== Homo sapiens MAGEE1 – Melanoma-associated antigen E1 [Q9HCI5] ==

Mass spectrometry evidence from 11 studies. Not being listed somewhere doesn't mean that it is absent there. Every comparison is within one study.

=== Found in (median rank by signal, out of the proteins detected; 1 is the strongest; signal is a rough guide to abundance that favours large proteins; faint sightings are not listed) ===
CD34+ bone marrow cells	no. 790 of 4100 (1 study)
LNCaP AI cells	no. 1400 of 6700 (1 study)
adrenal gland	no. 2100 of 6300 (1 study)
intestinal organoid monolayers (Homo sapiens with microbial community)	no. 2700 of 6300 (1 study)
intestinal organoid monolayers	no. 3000 of 6300 (1 study)
skeletal muscle	no. 3000 of 5100 (1 study)

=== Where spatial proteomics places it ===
cytosol	NCI-H1975 cells

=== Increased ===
human hiPSC-derived Ngn2-induced neurons vs human hiPSCs; Ngn2-induced neurons (18 days) vs hiPSCs: 15x (n=2)

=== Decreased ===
H9 human embryonic stem cells differentiating into induced neurons by NGN2 induction; day 1 vs day 0 of neuronal differentiation: 1.7x (n=2)
H9 human embryonic stem cells differentiating into induced neurons by NGN2 induction; day 2 vs day 0 of neuronal differentiation: 2.8x (n=2)
H9 human embryonic stem cells differentiating into induced neurons by NGN2 induction; day 4 vs day 0 of neuronal differentiation: 3.2x (n=2)
H9 human embryonic stem cells differentiating into induced neurons by NGN2 induction; day 6 vs day 0 of neuronal differentiation: 3.3x (n=2); this study has 3 more such comparisons
human induced pluripotent stem cells 201B7 vs human dermal fibroblasts HDF1388 in culture; iPSC 201B7 vs parental dermal fibroblasts: quantified only in Fibroblasts (n=3)
human iPSC-derived (KOLF2.1J) neurons differentiated for 21 days; H1N1 (MOI 5, 48 h) vs mock infection: 2.5x (n=3)

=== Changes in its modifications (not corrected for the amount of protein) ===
S467 phosphorylation (Q9HCI5): human cardiac myocytes (HCM) in culture; 10% serum (10 min) vs untreated: 4.5x lower (n=4)
S467 phosphorylation (Q9HCI5): human HaCaT cells; 10% serum (10 min) vs untreated: 13x lower (n=4)